Title: Proteins released into the culture supernatant by wild-type Lactobacillus plantarum WCFS1 in stationary phase

Wild-type Lactobacillus plantarum WCFS1, a model probiotic strain, was grown overnight into stationary phase in a chemically defined medium. The culture supernatant was filtered to remove cells, and its proteins were precipitated with trichloroacetic acid, separated by SDS-PAGE and digested in gel for label-free mass spectrometry. The strain serves as the reference for a deletion of lgt, the gene for the enzyme that attaches a diacylglyceryl anchor to lipoprotein precursors and so holds them on the outer face of the cell membrane.

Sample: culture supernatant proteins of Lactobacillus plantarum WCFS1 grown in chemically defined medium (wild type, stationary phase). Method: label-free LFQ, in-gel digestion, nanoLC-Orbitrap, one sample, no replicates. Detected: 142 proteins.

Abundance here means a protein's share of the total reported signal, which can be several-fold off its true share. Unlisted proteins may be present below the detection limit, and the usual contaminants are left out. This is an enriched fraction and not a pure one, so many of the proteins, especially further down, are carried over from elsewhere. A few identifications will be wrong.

- Extracellular protein,gamma-D-glutamate-meso-diaminopimelate muropeptidase (lp_3421) [F9UUA0] | 350000 ppm
- Cell wall hydrolase/muramidase (acm2) [F9URD9] | 220000 ppm
- Extracellular transglycosylase, with LysM peptidoglycan binding domain (lp_2847) [F9URU9] | 160000 ppm
- Extracellular transglycosylase (lp_0304) [F9UTQ8] | 35000 ppm
- Adherence protein, chitin-binding domain (lp_1697) [F9UP60] | 27000 ppm
- Extracellular protein, NlpC/P60 family,gamma-D-glutamate-meso-diaminopimelate muropeptidase (lp_2162) [F9UQA0] | 27000 ppm
- Oligopeptide ABC transporter, substrate binding protein (oppA) [F9UN51] | 25000 ppm
- Lipoprotein (lp_1812) [F9UPF5] | 20000 ppm
- Extracellular transglycosylase, with LysM peptidoglycan binding domain (lp_3014) [F9USE1] | 16000 ppm
- Lipoprotein, FMN-binding protein (lp_1070) [F9UMN8] | 14000 ppm
- Glyceraldehyde 3-phosphate dehydrogenase (gapB) [F9UM10] | 11000 ppm
- Extracellular protein (lp_2809) [F9URS2] | 9900 ppm
- Extracellular transglycosylase (lp_0302) [F9UTQ7] | 8200 ppm
- Chaperonin GroEL (groEL) [Q88YM5] | 6600 ppm
- Extracellular protein (lp_3077) [F9USJ3] | 6500 ppm
- Prophage P1 protein 2, mitogenic factor, cell surface lipoprotein (lp_0625) [F9UL89] | 6100 ppm
- Extracellular transglycosylase, with LysM peptidoglycan binding domain (lp_2845) [F9URU8] | 5900 ppm
- Extracellular protein, cell-wall anchored (lp_2145) [F9UQ85] | 5700 ppm
- Lysozyme/muramidase, glycoside hydrolase family 25 (lp_3093) [F9USK7] | 5000 ppm
- Hypothetical membrane protein (lp_2901) [F9URZ3] | 4200 ppm
- Lipoprotein (lp_0473) [F9UKV7] | 3600 ppm
- Acyltransferase (lp_0856) [F9UM68] | 3300 ppm
- Transpeptidase-transglycosylase (Penicillin binding protein 1A) (pbp1A) [F9UPA5] | 2800 ppm
- Cell surface protein, CscB family (lp_3412) [F9UU91] | 2600 ppm
- Mucus-binding protein, LPXTG-motif cell wall anchor (lp_1643) [F9UP14] | 2500 ppm
- Foldase protein PrsA 1 (prsA1) [Q88X05] | 1700 ppm
- Cell surface protein, CscB family (lp_3414) [F9UU93] | 1200 ppm
- Trigger factor (tig) [Q88VE1] | 1000 ppm
- Cell surface protein, CscB family (lp_3679) [F9ULM2] | 990 ppm
- Mannose-specific adhesin, LPXTG-motif cell wall anchor (msa) [F9UN23] | 880 ppm
- Transport protein, MMPL family (lp_0295) [F9UTQ0] | 650 ppm
- Cell surface protein, LPXTG-motif cell wall anchor (lp_2925) [F9US12] | 620 ppm
- Extracellular zinc metalloproteinase, M10 family (zmp2) [F9UL67] | 600 ppm
- Foldase protein PrsA 2 (prsA2) [Q88T16] | 540 ppm
- Extracellular protein (lp_1256) [F9UN46] | 520 ppm
- Cell surface protein, LPXTG-motif cell wall anchor (lp_0197) [F9UT05] | 510 ppm
- Cell surface protein, CscB family (lp_2978) [F9USB0] | 490 ppm
- Maltodextrin ABC transporter, substrate binding protein (mdxE) [F9USY7] | 460 ppm
- Prophage P2a protein 40 major capsid protein (lp_2417) [F9UQV7] | 460 ppm
- Mucus-binding protein, LPXTG-motif cell wall anchor (lp_3114) [F9USM7] | 450 ppm
- Extracellular protein (lp_2636) [F9URD4] | 440 ppm
- Lipoprotein (lp_2350) [F9UQQ2] | 420 ppm
- ABC transporter, substrate binding protein (lp_0201) [F9UT08] | 410 ppm
- Cystine ABC transporter, substrate binding protein (lp_3209) [F9UTB5] | 390 ppm
- Glycosyl hydrolase, family 25 (lp_1767) [F9UPB8] | 390 ppm
- Serine-rich adhesin for platelets (lp_2793) [F9URQ9] | 330 ppm
- Prophage P1 protein 5, superinfection exclusion (Cell surface N-anchored) (lp_0628) [F9UL91] | 300 ppm
- Transcription termination-antitermination factor NusA (nusA) [F9UQ00] | 300 ppm
- Lipoprotein (lp_2934) [F9US19] | 280 ppm
- Extracellular protein, membrane-anchored (lp_2812) [F9URS4] | 270 ppm
- Cell surface protein, LPXTG-motif cell wall anchor (lp_0800) [F9UM21] | 260 ppm
- Cell surface protein, lipoprotein (lp_0689) [F9ULS6] | 240 ppm
- Cell surface protein, CscC family (lp_3676) [F9ULL9] | 230 ppm
- Glutamine ABC transporter, substrate binding protein (glnH1) [F9UM85] | 210 ppm
- Lipase/esterase, subfamily of SGNH-hydrolases (lp_2960) [F9US95] | 180 ppm
- D-methionine ABC transporter, substrate binding protein (lp_1746) [F9UPA0] | 170 ppm
- Cell surface protein, LPXTG-motif cell wall anchor (lp_0923) [F9UMC2] | 170 ppm
- Mucus-binding protein, LPXTG-motif cell wall anchor (lp_0946) [F9UME2] | 150 ppm
- DNA-entry nuclease (endA) [F9URZ6] | 150 ppm
- Iron chelatin ABC transporter, substrate binding protein (fecB) [F9UNL3] | 130 ppm
- Large ribosomal subunit protein uL24 (rplX) [Q88XX5] | 130 ppm
- Prophage P2a protein 59 extracellular polysaccharide deacetylase, lipid-anchored (lp_2397) [F9UQT8] | 130 ppm
- Extracellular protein, MORN repeat family (lp_0924) [F9UMC3] | 120 ppm
- Iron chelatin ABC transporter, substrate binding protein (fhuD) [F9USL7] | 110 ppm
- Cell surface protein, LPXTG-motif cell wall anchor (wapA) [F9US93] | 110 ppm
- Thiamin biosynthesis lipoprotein ApbE (apbE1) [F9UMN9] | 100 ppm
- Polar amino acid ABC transporter, substrate binding and permease protein (lp_0802) [F9UM22] | 98 ppm
- Extracellular protein (lp_0141) [F9USW1] | 89 ppm
- Oligopeptide ABC transporter, substrate binding protein (lp_0783) [F9UM05] | 87 ppm
- Serine-type D-Ala-D-Ala carboxypeptidase (pbpX2) [F9UPY0] | 84 ppm
- Cell surface protein, CscA/DUF916 family (lp_3678) [F9ULM1] | 82 ppm
- Extracellular transglycosylase, membrane-bound (lp_3050) [F9USH2] | 81 ppm
- Extracellular zinc metalloproteinase, M10 family (zmp3) [F9USB9] | 79 ppm
- Cell surface hydrolase, DUF915 family,membrane-bound (lp_2737) [F9URL1] | 74 ppm
- Extracellular protein, DUF1002 family (lp_3411) [F9UU90] | 69 ppm
- DNA entry nuclease (lp_0688) [F9ULS5] | 67 ppm
- Small ribosomal subunit protein uS5 (rpsE) [Q88XW9] | 58 ppm
- Phosphate ABC transporter, substrate binding protein (pstE) [F9ULX3] | 58 ppm
- Cystathionine ABC transporter, substrate binding protein (lp_3214) [F9UTB8] | 57 ppm
- Serine protease HtrA (htrA) [F9US66] | 55 ppm
- Serine-type D-Ala-D-Ala carboxypeptidase (dacA2) [F9UN64] | 52 ppm
- L-lactate dehydrogenase 1 (ldh1) [P56512] | 48 ppm
- Pyruvate kinase (pyk) [F9UPM3] | 47 ppm
- Small ribosomal subunit protein bS20 (rpsT) [Q88VD4] | 47 ppm
- Cell surface protein, LPXTG-motif cell wall anchor (lp_2940) [F9US24] | 46 ppm
- Serine-type D-Ala-D-Ala carboxypeptidase (dacA1) [F9UT98] | 43 ppm
- ABC transporter, substrate binding protein (lp_3686) [F9ULM7] | 42 ppm
- Elongation factor Tu (tuf) [Q88VE0] | 41 ppm
- D-lactate dehydrogenase (ldhD) [Q88VJ2] | 41 ppm
- DNA-binding protein (hbsU) [F9UPK7] | 39 ppm
- Phosphoglycerate kinase (pgk) [Q88YH5] | 38 ppm
- Transcriptional attenuator, cell envelope-related, LytR family (lp_1000) [F9UMI5] | 36 ppm
- Elongation factor G (fusA) [Q88XY8] | 35 ppm
- Lipoprotein, pheromone (lp_1146) [F9UMU7] | 31 ppm
- Cell surface protein, LPXTG-motif cell wall anchor (lp_2796) [F9URR2] | 30 ppm
- Multicopper oxidase (lp_0355) [F9UTV3] | 29 ppm
- Enolase 1 (eno1) [Q88YH3] | 28 ppm
- Manganese/zinc ABC transporter, substrate binding protein (mtsA) [F9UMR1] | 27 ppm
- Oligopeptide ABC transporter,lipoprotein-binding protein (lp_0092) [F9USS1] | 26 ppm
- ABC transporter, substrate binding protein (lp_2541) [F9UR61] | 26 ppm
- Lipoprotein (lp_1369) [F9UNC9] | 25 ppm
- Hypothetical membrane protein, DUF2207 family (lp_2914) [F9US02] | 23 ppm
- Transcriptional attenuator, cell envelope-related, LytR family (lp_0593) [F9UL63] | 22 ppm
- Large ribosomal subunit protein uL6 (rplF) [Q88XX1] | 18 ppm
- Transpeptidase, penicillin binding protein 2B (pbp2B) [F9UQC9] | 18 ppm
- Glutamine ABC transporter, substrate binding and permease protein (glnPH2) [F9UQ58] | 17 ppm
- Transpeptidase (Penicillin binding protein 2B) (pbp2x) [F9UNU7] | 17 ppm
- Oligopeptide ABC transporter,oligopeptide-binding protein (lp_0018) [F9US48] | 16 ppm
- Chaperone protein DnaK (dnaK) [Q88VM0] | 16 ppm
- Large ribosomal subunit protein uL29 (rpmC) [Q88XX8] | 16 ppm
- 2,3-bisphosphoglycerate-dependent phosphoglycerate mutase 2 (gpmA2) [Q88T35] | 15 ppm
- Carboxy-terminal proteinase, S41 family,peptidoglycan-bound (ctpA) [F9UPJ4] | 15 ppm
- Acyltransferase (lp_0925) [F9UMC4] | 15 ppm
- Prophage P2a protein 7 extracellular protein with lipoprotein anchor (lp_2450) [F9UQY9] | 14 ppm
- Large ribosomal subunit protein bL35 (rpmI) [Q88WU7] | 13 ppm
- Small ribosomal subunit protein uS2 (rpsB) [Q88VJ4] | 12 ppm
- Small ribosomal subunit protein uS8 (rpsH) [Q88XX2] | 12 ppm
- Glutamine/histidine ABC transporter, substrate binding protein (glnH2) [F9UQL9] | 11 ppm
- Branched-chain amino acid ABC transporter,substrate binding protein (livA) [F9USB7] | 11 ppm
- Alkaline shock protein (asp1) [F9UMC8] | 11 ppm
- Signal peptidase I (sip2) [F9URW4] | 10 ppm
- Large ribosomal subunit protein uL15 (rplO) [Q88XW7] | 10 ppm
- Glucose-6-phosphate isomerase (pgi) [Q88UI4] | 8.9 ppm
- Metallophosphoesterase, lipoprotein (lp_2098) [F9UQ45] | 8.6 ppm
- Large ribosomal subunit protein uL30 (rpmD) [Q88XW8] | 8.6 ppm
- Phosphoglucomutase (pgm) [F9ULZ0] | 8.6 ppm
- Cell surface protein, CscB family (lp_3116) [F9USM9] | 8.3 ppm
- Cell surface hydrolase, DUF915 family,membrane-bound (lp_2519) [F9UR44] | 7.6 ppm
- ATP-dependent DNA helicase PcrA (pcrA) [F9UMU5] | 7.4 ppm
- Transcriptional attenuator, cell envelope-related, LytR family (lp_0290) [F9UTP5] | 6.4 ppm
- Serine-type D-Ala-D-Ala carboxypeptidase (dacB) [F9UMJ2] | 6.4 ppm
- Glutamine--fructose-6-phosphate aminotransferase [isomerizing] (glmS) [Q88YE7] | 6.3 ppm
- Large ribosomal subunit protein bL17 (rplQ) [Q88XV9] | 5.8 ppm
- Cell surface protein, ErfK/YbiS/YcfS/YnhG family (lp_0536) [F9UL10] | 5.5 ppm
- PTS system, mannose-specific EIIAB component (pts9AB) [F9UL45] | 5.1 ppm
- Poly(Glycerophosphate chain) D-alanine transfer protein DltD (dltD) [F9UPX5] | 4.9 ppm
- Glutathione reductase (gshR4) [F9UTG0] | 4.8 ppm
- Membrane sulfatase, alkaline phosphatase superfamily protein (lp_1283) [F9UN67] | 4.3 ppm
- Extracellular protein (lp_0277) [F9UTN4] | 3.1 ppm
- Non-ribosomal peptide synthetase NpsA (npsA) [F9UL48] | 1.8 ppm
- ABC transporter, substrate binding protein (lp_2974) [F9USA6] | 1.4 ppm
- Large ribosomal subunit protein uL11 (rplK) [Q88YX0] | 1.1 ppm

The most abundant proteins are cell-wall remodelling enzymes: NlpC/P60-family gamma-D-glutamate-meso-diaminopimelate peptidases, the muramidase Acm2 and several LysM-domain transglycosylases. Some predicted lipoproteins and ABC-transporter substrate-binding proteins such as OppA are also released by the wild type. Cytoplasmic proteins such as glyceraldehyde 3-phosphate dehydrogenase, GroEL and trigger factor are present at lower levels, which is common in bacterial supernatants and may reflect some cell lysis or surface-associated moonlighting forms.